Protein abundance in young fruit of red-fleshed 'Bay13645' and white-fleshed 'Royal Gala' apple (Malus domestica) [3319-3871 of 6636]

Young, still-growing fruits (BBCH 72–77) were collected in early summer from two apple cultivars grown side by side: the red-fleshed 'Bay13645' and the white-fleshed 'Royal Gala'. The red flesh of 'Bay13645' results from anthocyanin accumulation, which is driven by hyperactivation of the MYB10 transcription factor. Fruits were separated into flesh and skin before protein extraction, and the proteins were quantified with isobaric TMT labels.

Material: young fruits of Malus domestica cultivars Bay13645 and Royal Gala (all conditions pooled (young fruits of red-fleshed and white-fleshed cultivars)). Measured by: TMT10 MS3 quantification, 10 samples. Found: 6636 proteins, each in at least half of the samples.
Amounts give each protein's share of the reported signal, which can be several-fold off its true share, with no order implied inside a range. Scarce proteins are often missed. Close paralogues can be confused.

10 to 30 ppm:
gene name	protein
A0RZB9	Putative ABC transporter
ATG3	Autophagy-related protein 3
BGAL101	Beta-galactosidase
BHLH2	Transcription factor
cob2	Cytochrome b
COQ5	2-methoxy-6-polyprenyl-1,4-benzoquinol methylase, mitochondrial
DVH24_000192	Kinesin-like protein
DVH24_000204	Thioredoxin domain-containing protein
DVH24_000296	Acid phosphatase
DVH24_000331	RWD domain-containing protein
DVH24_000335	ubiquitinyl hydrolase 1
DVH24_000353	RNA helicase
DVH24_000486	(S)-2-hydroxy-acid oxidase
DVH24_000510	Uncharacterized protein
DVH24_000540	GDP-fucose protein O-fucosyltransferase 2
DVH24_000665	Importin N-terminal domain-containing protein
DVH24_000855	Phytoene dehydrogenase
DVH24_000926	ENTH domain-containing protein
DVH24_000992	Histidine protein methyltransferase 1 homolog
DVH24_001099	Selenoprotein F
DVH24_001156	non-specific serine/threonine protein kinase
DVH24_001229	Gfo/Idh/MocA-like oxidoreductase N-terminal domain-containing protein
DVH24_001279	RanBD1 domain-containing protein
DVH24_001296	MINDY deubiquitinase domain-containing protein
DVH24_001305	PGR5-like protein 1A, chloroplastic
DVH24_001422	GS catalytic domain-containing protein
DVH24_001529	J domain-containing protein
DVH24_001597	RRM domain-containing protein
DVH24_001671	Cupin type-1 domain-containing protein
DVH24_001908	Large ribosomal subunit protein bL28c
DVH24_002201	NADPH--cytochrome P450 reductase
DVH24_002225	40S ribosomal protein S7
DVH24_002477	Golgi apparatus membrane protein TVP15
DVH24_002542	Plus3 domain-containing protein
DVH24_002594	histidine kinase
DVH24_002615	Endopeptidase Clp
DVH24_002638	DUF538 domain-containing protein
DVH24_002668	AIG1-type G domain-containing protein
DVH24_002789	Myb/SANT-like domain-containing protein
DVH24_002883	chlorophyllase
DVH24_002928	C2 domain-containing protein
DVH24_003005	folate gamma-glutamyl hydrolase
DVH24_003071	homogentisate 1,2-dioxygenase
DVH24_003119	PPM-type phosphatase domain-containing protein
DVH24_003126	Rab-GAP TBC domain-containing protein
DVH24_003176	Fiber protein Fb34
DVH24_003222	CNNM transmembrane domain-containing protein
DVH24_003297	Uncharacterized protein
DVH24_003487	Protein kinase domain-containing protein
DVH24_003618	Vacuolar protein sorting-associated protein 25
DVH24_003776	Molybdopterin synthase catalytic subunit
DVH24_003799	Non-specific phospholipase C2
DVH24_003891	Translocation protein SEC62
DVH24_004000	Mitochondrial import inner membrane translocase subunit TIM50
DVH24_004047	Glycosyltransferase 61 catalytic domain-containing protein
DVH24_004136	t-SNARE coiled-coil homology domain-containing protein
DVH24_004199	TOG domain-containing protein
DVH24_004406	MalT-like TPR region domain-containing protein
DVH24_004422	NAD(P)-binding domain-containing protein
DVH24_004549	THO1-MOS11 C-terminal domain-containing protein
DVH24_004589	Phosphatidic acid phosphatase type 2/haloperoxidase domain-containing protein
DVH24_004690	S-adenosylmethionine synthase
DVH24_004759	peptidylprolyl isomerase
DVH24_004867	Plectin/eS10 N-terminal domain-containing protein
DVH24_004889	CRAL-TRIO domain-containing protein
DVH24_004983	Thioredoxin reductase
DVH24_004997	pyridoxal kinase
DVH24_005012	Glycosyltransferase STELLO2
DVH24_005112	ENT domain-containing protein
DVH24_005257	N-acetyltransferase domain-containing protein
DVH24_005316	non-specific serine/threonine protein kinase
DVH24_005566	Uncharacterized protein
DVH24_005571	Serine/threonine-protein phosphatase
DVH24_005572	J domain-containing protein
DVH24_005686	DYW domain-containing protein
DVH24_005748	ABC transporter domain-containing protein
DVH24_005783	NAD-dependent epimerase/dehydratase domain-containing protein
DVH24_005803	Syndetin C-terminal domain-containing protein
DVH24_005920	4-hydroxy-3-methylbut-2-en-1-yl diphosphate synthase
DVH24_005934	glutaminase
DVH24_006046	Uncharacterized protein
DVH24_006113	Sec1 family domain-containing protein MIP3
DVH24_006164	UspA domain-containing protein
DVH24_006233	ABC transporter domain-containing protein
DVH24_006235	Alkaline/neutral invertase
DVH24_006281	Beta-glucosidase
DVH24_006294	Uncharacterized protein
DVH24_006331	Uncharacterized protein
DVH24_006411	Cysteine proteinase inhibitor
DVH24_006587	Ancestral coatomer element 1 Sec16/Sec31 domain-containing protein
DVH24_006699	Leucine-rich repeat-containing N-terminal plant-type domain-containing protein
DVH24_006703	AAA+ ATPase domain-containing protein
DVH24_006709	J domain-containing protein
DVH24_006814	DNA/pantothenate metabolism flavoprotein C-terminal domain-containing protein
DVH24_006866	Aminotransferase class I/classII large domain-containing protein
DVH24_006899	C2 NT-type domain-containing protein
DVH24_006911	Photosystem II 22 kDa protein
DVH24_007117	Glycine-rich protein
DVH24_007196	RING-type domain-containing protein
DVH24_007204	EF-hand domain-containing protein
DVH24_007212	SET domain-containing protein
DVH24_007233	Macro domain-containing protein
DVH24_007261	Purple acid phosphatase
DVH24_007301	D-aminoacyl-tRNA deacylase
DVH24_007372	Malectin-like domain-containing protein
DVH24_007662	Nitrate transporter 1/peptide transporter family protein
DVH24_007839	ATP-dependent Clp protease proteolytic subunit
DVH24_008009	4-coumarate--CoA ligase
DVH24_008216	Uncharacterized protein
DVH24_008230	DUF7356 domain-containing protein
DVH24_008282	Importin N-terminal domain-containing protein
DVH24_008370	Fe2OG dioxygenase domain-containing protein
DVH24_008377	Uncharacterized protein
DVH24_008398	TMPIT-like protein
DVH24_008421	Rubredoxin-like domain-containing protein
DVH24_008490	DEK-C domain-containing protein
DVH24_008515	Ubiquitin-like modifier-activating enzyme 5
DVH24_008732	Peroxisomal membrane protein PEX14
DVH24_008792	Importin N-terminal domain-containing protein
DVH24_008796	5-formyltetrahydrofolate cyclo-ligase
DVH24_008817	Nitrate transporter 1/peptide transporter family protein
DVH24_008993	H/ACA ribonucleoprotein complex subunit 2
DVH24_009088	Reticulon-like protein
DVH24_009122	Uncharacterized protein
DVH24_009178	EF-hand domain-containing protein
DVH24_009234	V-type proton ATPase subunit S1/VOA1 transmembrane domain-containing protein
DVH24_009315	Proteasome subunit beta
DVH24_009445	Carboxypeptidase
DVH24_009493	ATP phosphoribosyltransferase
DVH24_009517	ACT domain-containing protein
DVH24_009545	Uncharacterized protein
DVH24_009580	CP12 domain-containing protein
DVH24_009613	Uncharacterized protein
DVH24_009723	Uncharacterized protein
DVH24_009800	Cyanobacterial aminoacyl-tRNA synthetase CAAD domain-containing protein
DVH24_009818	Water stress and hypersensitive response domain-containing protein
DVH24_009837	HMA domain-containing protein
DVH24_009953	Uncharacterized protein
DVH24_009976	Beta-galactosidase
DVH24_009989	SKP1-like protein
DVH24_009994	Pre-mRNA-splicing factor SYF2
DVH24_010082	NmrA-like domain-containing protein
DVH24_010149	homoserine kinase
DVH24_010242	HotDog ACOT-type domain-containing protein
DVH24_010376	methionine--tRNA ligase
DVH24_010401	Cytochrome b5 heme-binding domain-containing protein
DVH24_010500	Exostosin GT47 domain-containing protein
DVH24_010581	ABC transporter domain-containing protein
DVH24_010770	Amine oxidase domain-containing protein
DVH24_010893	CRAL-TRIO domain-containing protein
DVH24_010913	Defective in cullin neddylation protein
DVH24_010963	ABC transporter domain-containing protein
DVH24_011016	Rhamnogalacturonase A/B/Epimerase-like pectate lyase domain-containing protein
DVH24_011064	Zinc finger ZPR1-type domain-containing protein
DVH24_011255	Metallo-beta-lactamase domain-containing protein
DVH24_011271	ornithine aminotransferase
DVH24_011273	Protease Do-like 5, chloroplastic
DVH24_011503	Uncharacterized protein
DVH24_011652	FYVE-type domain-containing protein
DVH24_011660	Kinesin-like protein
DVH24_011712	Uncharacterized protein
DVH24_011757	O-fucosyltransferase family protein
DVH24_011878	ATP-dependent RNA helicase
DVH24_012068	Uncharacterized protein
DVH24_012076	Cysteinyl-tRNA synthetase
DVH24_012091	Protein kinase domain-containing protein
DVH24_012104	TPX2 C-terminal domain-containing protein
DVH24_012154	Cytochrome b-c1 complex subunit 7
DVH24_012201	FMP27 GFWDK domain-containing protein
DVH24_012232	Ubiquitin carboxyl-terminal hydrolase 26
DVH24_012334	Eukaryotic translation initiation factor 3 subunit L
DVH24_012345	ER membrane protein complex subunit 1
DVH24_012606	Branched-chain-amino-acid aminotransferase
DVH24_012660	Cytokinin riboside 5-monophosphate phosphoribohydrolase
DVH24_012721	Copper transport protein
DVH24_012754	Cytochrome b5 heme-binding domain-containing protein
DVH24_012782	CHD3-type chromatin-remodeling factor PICKLE
DVH24_012899	Major facilitator superfamily (MFS) profile domain-containing protein
DVH24_012984	sulfate adenylyltransferase
DVH24_013160	MIF4G domain-containing protein
DVH24_013205	assimilatory sulfite reductase (ferredoxin)
DVH24_013266	GPI-anchored protein
DVH24_013625	Exocyst subunit Exo70 family protein
DVH24_013719	PORR domain-containing protein
DVH24_013733	Exocyst complex component SEC5
DVH24_013816	diaminohydroxyphosphoribosylaminopyrimidine deaminase
DVH24_013824	Reduced growth phenotype protein 1
DVH24_013853	PCI domain-containing protein
DVH24_013885	MI domain-containing protein
DVH24_014152	Thioesterase domain-containing protein
DVH24_014192	Water stress and hypersensitive response domain-containing protein
DVH24_014332	Hexosyltransferase
DVH24_014341	NPH3 domain-containing protein
DVH24_014350	Fe2OG dioxygenase domain-containing protein
DVH24_014556	SRP54-type proteins GTP-binding domain-containing protein
DVH24_014589	Short-chain dehydrogenase/reductase
DVH24_014851	Uncharacterized protein
DVH24_014950	Uncharacterized protein
DVH24_014964	Cytochrome P450
DVH24_014995	Hexosyltransferase
DVH24_015047	S-adenosylmethionine synthase
DVH24_015085	Importin subunit alpha
DVH24_015211	Yip1 domain-containing protein
DVH24_015218	RING-type domain-containing protein
DVH24_015371	phosphoribosylaminoimidazole carboxylase
DVH24_015491	Diacylglycerol kinase
DVH24_015528	Uncharacterized protein
DVH24_015832	MATH domain-containing protein
DVH24_016407	Eukaryotic translation initiation factor 2A
DVH24_016445	Phytocyanin domain-containing protein
DVH24_016523	Threonylcarbamoyladenosine tRNA methylthiotransferase
DVH24_016525	C2 domain-containing protein
DVH24_016585	WD40 repeat-containing protein SMU1
DVH24_016612	CAP-Gly domain-containing protein
DVH24_016688	Uncharacterized protein
DVH24_016801	Methyltransferase
DVH24_016808	PPM-type phosphatase domain-containing protein
DVH24_016917	PB1 domain-containing protein
DVH24_016928	AAA+ ATPase domain-containing protein
DVH24_017148	Secretory carrier-associated membrane protein
DVH24_017182	Polyphenol oxidase C-terminal domain-containing protein
DVH24_017270	Homeobox domain-containing protein
DVH24_017303	Nudix hydrolase domain-containing protein
DVH24_017390	non-specific serine/threonine protein kinase
DVH24_017397	MACPF domain-containing protein
DVH24_017402	GDSL esterase/lipase
DVH24_017439	Methyltransferase type 11 domain-containing protein
DVH24_017442	Uncharacterized protein
DVH24_017481	Calcyclin-binding protein
DVH24_017664	Expansin-like EG45 domain-containing protein
DVH24_017743	galactinol--sucrose galactosyltransferase
DVH24_017799	BGGP Beta-1-3-galactosyl-O-glycosyl-glycoprotein
DVH24_017889	Major facilitator superfamily (MFS) profile domain-containing protein
DVH24_018026	Mitochondrial import inner membrane translocase subunit TIM17-2-like
DVH24_018095	cytidine deaminase
DVH24_018100	Uncharacterized protein
DVH24_018122	Translation machinery-associated protein 22
DVH24_018225	RNA polymerase subunit H/Rpb5 C-terminal domain-containing protein
DVH24_018301	Uncharacterized protein
DVH24_018480	Alpha-mannosidase
DVH24_018611	Eukaryotic translation initiation factor isoform 4E
DVH24_018629	Uncharacterized protein
DVH24_018655	Ribosomal RNA-processing protein 14/surfeit locus protein 6 C-terminal domain-containing protein
DVH24_018679	Uncharacterized protein
DVH24_018737	Uncharacterized protein
DVH24_018834	Srp40 C-terminal domain-containing protein
DVH24_018951	PPIase cyclophilin-type domain-containing protein
DVH24_019021	Uncharacterized protein
DVH24_019053	Galactose oxidase-like Early set domain-containing protein
DVH24_019184	RRM domain-containing protein
DVH24_019301	Expp1 protein
DVH24_019326	sucrose-phosphate phosphatase
DVH24_019491	C2 domain-containing protein
DVH24_019530	Pep3/Vps18/deep orange beta-propeller domain-containing protein
DVH24_019552	J domain-containing protein
DVH24_019625	Nuclear pore protein
DVH24_019627	Calcium-transporting ATPase
DVH24_019707	Uncharacterized protein
DVH24_019746	Gamma-tubulin complex component
DVH24_020072	Methyltransferase
DVH24_020073	Thioredoxin domain-containing protein
DVH24_020096	Prostaglandin E synthase 2
DVH24_020152	EF-hand domain-containing protein
DVH24_020186	Mitogen-activated protein kinase
DVH24_020334	Smr domain-containing protein
DVH24_020364	NAD(P)-binding domain-containing protein
DVH24_020371	Peptidase A1 domain-containing protein
DVH24_020397	Phytocyanin domain-containing protein
DVH24_020415	Tudor domain-containing protein
DVH24_020439	Glycine cleavage system P protein
DVH24_020444	DUF4408 domain-containing protein
DVH24_020531	Legumain prodomain domain-containing protein
DVH24_020571	Uncharacterized protein
DVH24_020632	Uncharacterized protein
DVH24_020684	Aminotransferase class I/classII large domain-containing protein
DVH24_020701	non-specific serine/threonine protein kinase
DVH24_020780	Carboxypeptidase
DVH24_020796	K Homology domain-containing protein
DVH24_020839	Uncharacterized protein
DVH24_020881	BURP domain-containing protein
DVH24_020998	Uncharacterized protein
DVH24_021000	aspartate--tRNA ligase
DVH24_021081	Cellulose synthase
DVH24_021805	FMN hydroxy acid dehydrogenase domain-containing protein
DVH24_021843	T-complex protein 1 subunit gamma
DVH24_022032	Small ribosomal subunit protein mS33
DVH24_022049	Peptidase M20 dimerisation domain-containing protein
DVH24_022077	Exostosin GT47 domain-containing protein
DVH24_022153	Peptidase S8/S53 domain-containing protein
DVH24_022289	Major facilitator superfamily (MFS) profile domain-containing protein
DVH24_022316	TATA-binding protein interacting (TIP20) domain-containing protein
DVH24_022428	starch synthase
DVH24_022657	Cytochrome P450
DVH24_022778	6-phosphofructokinase
DVH24_022897	Protein kinase domain-containing protein
DVH24_022919	Bacterial surface antigen (D15) domain-containing protein
DVH24_022987	MPN domain-containing protein
DVH24_023021	UDP-glycosyltransferase
DVH24_023064	Ribulose bisphosphate carboxylase/oxygenase activase, chloroplastic
DVH24_023372	J domain-containing protein
DVH24_023406	Coiled-coil domain-containing protein 12
DVH24_023638	Oleosin
DVH24_023768	xyloglucan 6-xylosyltransferase
DVH24_023901	Carboxypeptidase
DVH24_023989	EF-hand domain-containing protein
DVH24_024020	Peptidase M1 leukotriene A4 hydrolase/aminopeptidase C-terminal domain-containing protein
DVH24_024391	Lipoyl-binding domain-containing protein
DVH24_024421	Alpha-galactosidase
DVH24_024450	Protein kinase domain-containing protein
DVH24_024467	Enoyl reductase (ER) domain-containing protein
DVH24_024546	Protein kinase domain-containing protein
DVH24_024554	Rho-GAP domain-containing protein
DVH24_024597	Pectinesterase inhibitor domain-containing protein
DVH24_024599	Pectinesterase inhibitor domain-containing protein
DVH24_024611	Small ribosomal subunit protein uS15 N-terminal domain-containing protein
DVH24_024659	fructokinase
DVH24_024805	CobQ/CobB/MinD/ParA nucleotide binding domain-containing protein
DVH24_024883	PP2A regulatory subunit TAP46
DVH24_024891	RING-type E3 ubiquitin transferase
DVH24_025124	glucose-6-phosphate dehydrogenase (NADP(+))
DVH24_025379	Phytochrome
DVH24_025456	Uncharacterized protein
DVH24_025573	1-deoxy-D-xylulose-5-phosphate synthase
DVH24_025594	pyruvate, phosphate dikinase
DVH24_025704	Acyl-CoA-binding domain-containing protein 4
DVH24_025833	Protein TRIGALACTOSYLDIACYLGLYCEROL 4, chloroplastic
DVH24_025935	Mago nashi-like protein
DVH24_025996	Importin N-terminal domain-containing protein
DVH24_026061	BEACH-type PH domain-containing protein
DVH24_026247	MRG domain-containing protein
DVH24_026248	HMA domain-containing protein
DVH24_026252	FAD dependent oxidoreductase domain-containing protein
DVH24_026347	RPW8 domain-containing protein
DVH24_026349	RPW8 domain-containing protein
DVH24_026523	Thioredoxin domain-containing protein
DVH24_026535	AB hydrolase-1 domain-containing protein
DVH24_026538	UBC core domain-containing protein
DVH24_026680	Uncharacterized protein
DVH24_026681	PI31 proteasome regulator N-terminal domain-containing protein
DVH24_026840	Uncharacterized protein
DVH24_026881	RRM domain-containing protein
DVH24_027054	Protein kinase domain-containing protein
DVH24_027065	Ribosomal protein L24
DVH24_027152	S1 motif domain-containing protein
DVH24_027270	Exocyst complex component
DVH24_027461	Uncharacterized protein
DVH24_027545	non-specific serine/threonine protein kinase
DVH24_027561	PHD finger protein ALFIN-LIKE
DVH24_027604	Uncharacterized protein
DVH24_027747	Uncharacterized protein
DVH24_027782	Pyridoxamine 5-phosphate oxidase putative domain-containing protein
DVH24_027808	Exocyst component Exo84 C-terminal domain-containing protein
DVH24_027817	Protein kinase domain-containing protein
DVH24_027971	Chlorophyll a-b binding protein, chloroplastic
DVH24_028020	FAS1 domain-containing protein
DVH24_028048	Vacuolar protein sorting-associated protein 11 homolog
DVH24_028289	Uncharacterized protein
DVH24_028459	Mitochondrial carrier protein
DVH24_028546	Enoyl reductase (ER) domain-containing protein
DVH24_028630	DNA/RNA-binding protein Alba-like domain-containing protein
DVH24_028688	Uncharacterized protein
DVH24_028697	Uncharacterized protein
DVH24_028786	Rho termination factor-like N-terminal domain-containing protein
DVH24_028868	Rieske domain-containing protein
DVH24_028909	4-hydroxy-tetrahydrodipicolinate reductase
DVH24_028930	ACT domain-containing protein
DVH24_028956	MI domain-containing protein
DVH24_029027	Transmembrane 9 superfamily member
DVH24_029108	CCR4-NOT transcription complex subunit 10
DVH24_029152	Nuclear pore complex protein NUP1
DVH24_029175	Ribosomal protein eL8/eL30/eS12/Gadd45 domain-containing protein
DVH24_029177	Ribosome biogenesis regulatory protein homolog
DVH24_029233	Protein kinase domain-containing protein
DVH24_029382	arginine--tRNA ligase
DVH24_029390	Acid phosphatase
DVH24_029415	Xaa-Pro dipeptidase
DVH24_029416	Protein arginine N-methyltransferase domain-containing protein
DVH24_029585	SEC7 domain-containing protein
DVH24_029593	Subtilisin-like protease
DVH24_029604	Trafficking protein particle complex subunit 11 domain-containing protein
DVH24_029614	Uncharacterized protein
DVH24_029628	HMG box domain-containing protein
DVH24_029675	Protein kinase domain-containing protein
DVH24_029906	NAD(P)H dehydrogenase (quinone)
DVH24_029947	SCP domain-containing protein
DVH24_030095	Glycosyltransferases
DVH24_030511	BZIP domain-containing protein
DVH24_030532	Exostosin GT47 domain-containing protein
DVH24_030567	Vacuolar protein sorting-associated protein 45 homolog
DVH24_030655	Hepatocellular carcinoma-associated antigen 59 domain-containing protein
DVH24_030660	Methionine aminopeptidase 2
DVH24_030774	4-coumarate--CoA ligase
DVH24_030788	sucrose synthase
DVH24_030833	Nicastrin
DVH24_030855	Aspartate aminotransferase
DVH24_030861	Uncharacterized protein
DVH24_031069	Nuclear cap-binding protein subunit 2
DVH24_031073	Acyl-coenzyme A oxidase
DVH24_031143	Uncharacterized protein
DVH24_031150	Uncharacterized protein
DVH24_031156	Shikimate O-hydroxycinnamoyltransferase
DVH24_031188	Defective in cullin neddylation protein
DVH24_031229	CTLH domain-containing protein
DVH24_031265	Protein kinase domain-containing protein
DVH24_031417	Myb-like domain-containing protein
DVH24_031511	BLOC-1-related complex subunit 5
DVH24_031535	Syntaxin N-terminal domain-containing protein
DVH24_031745	mitogen-activated protein kinase kinase
DVH24_031772	PDZ domain-containing protein
DVH24_031813	Fungal lipase-like domain-containing protein
DVH24_031843	procollagen-proline 4-dioxygenase
DVH24_031876	Transmembrane protein
DVH24_031885	3-dehydroquinate synthase
DVH24_032020	Ribosome biogenesis protein WDR12 homolog
DVH24_032364	Dirigent protein
DVH24_032444	RRM domain-containing protein
DVH24_032450	Protein DGCR14
DVH24_032575	Uncharacterized protein
DVH24_032617	coproporphyrinogen oxidase
DVH24_032649	PH domain-containing protein
DVH24_032825	UBC core domain-containing protein
DVH24_032942	Major facilitator superfamily (MFS) profile domain-containing protein
DVH24_033090	Tudor domain-containing protein
DVH24_033109	BUB1 N-terminal domain-containing protein
DVH24_033133	Autophagy protein 5
DVH24_033176	T-complex protein 11
DVH24_033237	Large ribosomal subunit protein mL43
DVH24_033252	Uncharacterized protein
DVH24_033280	Ribosome assembly factor mrt4
DVH24_033281	WIBG Mago-binding domain-containing protein
DVH24_033322	Protein phosphatase
DVH24_033348	CRAL-TRIO domain-containing protein
DVH24_033728	Sieve element occlusion N-terminal domain-containing protein
DVH24_033737	T-complex protein 1 subunit epsilon
DVH24_033821	RNA helicase
DVH24_033837	NADH-quinone oxidoreductase subunit D domain-containing protein
DVH24_033858	GTP cyclohydrolase II domain-containing protein
DVH24_033913	Ubiquitin carboxyl-terminal hydrolase
DVH24_034193	SUEL-type lectin domain-containing protein
DVH24_034452	Aminotransferase class I/classII large domain-containing protein
DVH24_034580	Importin N-terminal domain-containing protein
DVH24_034623	Expansin-like A2
DVH24_034671	SEC1 family transport protein SLY1-like
DVH24_034677	Uncharacterized protein
DVH24_034720	SEC7 domain-containing protein
DVH24_034761	Protein kinase domain-containing protein
DVH24_034800	RRM domain-containing protein
DVH24_034810	Homeobox domain-containing protein
DVH24_034895	PX domain-containing protein
DVH24_034897	Cholesterol oxidase
DVH24_034974	histidinol-phosphate transaminase
DVH24_034979	Uncharacterized protein
DVH24_035053	polyribonucleotide nucleotidyltransferase
DVH24_035112	Galactose-1-phosphate uridyl transferase N-terminal domain-containing protein
DVH24_035198	dihydroorotase
DVH24_035217	Lumazine-binding domain-containing protein
DVH24_035343	Transmembrane protein
DVH24_035725	alpha,alpha-trehalose-phosphate synthase (UDP-forming)
DVH24_035814	PPIase cyclophilin-type domain-containing protein
DVH24_035858	Ubiquitin carboxyl-terminal hydrolase
DVH24_035901	Aconitase A/isopropylmalate dehydratase small subunit swivel domain-containing protein
DVH24_035934	MSP domain-containing protein
DVH24_036024	SNARE-interacting protein KEULE
DVH24_036097	Phospholipid/glycerol acyltransferase domain-containing protein
DVH24_036117	30S ribosomal protein
DVH24_036136	J domain-containing protein
DVH24_036234	Importin N-terminal domain-containing protein
DVH24_036345	GOST seven transmembrane domain-containing protein
DVH24_036445	Aminotransferase class V domain-containing protein
DVH24_036470	ABC transporter domain-containing protein
DVH24_036533	t-SNARE coiled-coil homology domain-containing protein
DVH24_036641	GPI-anchored protein
DVH24_036660	Uncharacterized protein
DVH24_036665	Uncharacterized protein
DVH24_036734	Kinesin motor domain-containing protein
DVH24_036746	DUF1517 domain-containing protein
DVH24_036763	NADP-dependent oxidoreductase domain-containing protein
DVH24_036788	H15 domain-containing protein
DVH24_036809	Patatin
DVH24_036810	Rubisco accumulation factor 1 C-terminal domain-containing protein
DVH24_036856	S1 motif domain-containing protein
DVH24_036875	TFIIS N-terminal domain-containing protein
DVH24_037214	RING-type domain-containing protein
DVH24_037269	Oleosin
DVH24_037360	UBX domain-containing protein
DVH24_037638	Laccase
DVH24_037744	COV1-like protein
DVH24_037826	IST1-like protein
DVH24_037831	Leucine-rich repeat-containing N-terminal plant-type domain-containing protein
DVH24_037862	Inhibitor I9 domain-containing protein
DVH24_037886	Nitronate monooxygenase domain-containing protein
DVH24_037910	Uncharacterized protein
DVH24_037940	Dynamin-related protein 3A
DVH24_037985	Pyruvate kinase
DVH24_038124	Xaa-Pro dipeptidyl-peptidase-like domain-containing protein
DVH24_038316	Uncharacterized protein
DVH24_038387	Uncharacterized protein
DVH24_038388	PX domain-containing protein
DVH24_038395	RRM domain-containing protein
DVH24_038538	Alpha-1,4 glucan phosphorylase
DVH24_038590	Eukaryotic translation initiation factor 3 subunit G
DVH24_038992	Glycosyltransferase 2-like domain-containing protein
DVH24_039034	Uncharacterized protein
DVH24_039119	Nicalin
DVH24_039568	TFIIS N-terminal domain-containing protein
DVH24_039668	non-specific serine/threonine protein kinase
DVH24_039725	OCRE domain-containing protein
DVH24_039795	Purple acid phosphatase
DVH24_039852	Sialyltransferase-like protein 2
DVH24_039906	TMPIT-like protein
DVH24_039970	Uncharacterized protein
DVH24_039988	DUF538 domain-containing protein
DVH24_040183	DUF6817 domain-containing protein
DVH24_040208	ATP-dependent Clp protease proteolytic subunit
DVH24_040262	Transmembrane 9 superfamily member
DVH24_040280	Protein kinase domain-containing protein
DVH24_040309	Gnk2-homologous domain-containing protein
DVH24_040594	RRM domain-containing protein
DVH24_040764	DUF569 domain-containing protein
DVH24_041069	sphinganine-1-phosphate aldolase
DVH24_041307	Dihydrolipoyl dehydrogenase
DVH24_041310	CG-1 domain-containing protein
DVH24_041330	COBRA-like protein 7
DVH24_041343	PUM-HD domain-containing protein
DVH24_041379	Dynein light chain
DVH24_041422	Uncharacterized protein
DVH24_041517	NEDD8-activating enzyme E1 catalytic subunit
DVH24_041604	PH domain-containing protein
DVH24_041631	Small ribosomal subunit protein bS18c
DVH24_041691	glucan endo-1,3-beta-D-glucosidase
DVH24_041693	CCT domain-containing protein
DVH24_041694	UDP-glycosyltransferases domain-containing protein
DVH24_041918	HECT-type E3 ubiquitin transferase
DVH24_042196	Armadillo repeat-containing domain-containing protein
DVH24_042296	Glycosyltransferase
DVH24_042436	Iron/zinc purple acid phosphatase-like C-terminal domain-containing protein
DVH24_042437	Cysteine proteinase
DVH24_042588	Uncharacterized protein
DVH24_042717	Fe2OG dioxygenase domain-containing protein
DVH24_042751	LysM domain-containing protein
DVH24_042819	Dipeptidylpeptidase IV N-terminal domain-containing protein
DVH24_042827	J domain-containing protein
FKBP65a	peptidylprolyl isomerase
GT	Hexosyltransferase
mdap	Mal d 1-associated protein
MdCPK1	Calcium-dependent protein kinase
MdSOT5	Sorbitol transporter
MdSPDS1	spermidine synthase
psbH	Photosystem II reaction center protein H
PSD2	Phosphatidylserine decarboxylase proenzyme 2
R9RI98	TIR-NBS-LRR type disease resistance protein
rpl2	Ribosomal protein L2
XET01	Xyloglucan endotransglucosylase/hydrolase